Title: LMNB1 – Lamin-B1 isoform 1 in Callithrix jacchus

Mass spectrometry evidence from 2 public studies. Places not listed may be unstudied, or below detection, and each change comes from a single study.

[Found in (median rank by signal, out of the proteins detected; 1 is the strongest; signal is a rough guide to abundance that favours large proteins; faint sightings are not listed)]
testis; #300 of 2500 (1 study)
testicular peritubular cells; #400 of 2200 (1 study)

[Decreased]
bleomycin (25 µg/ml, 24 h, analysed after 10 days) vs DMSO vehicle, in immortalized marmoset testicular peritubular cells (iMKTPC) in culture: 1.6× (n=4)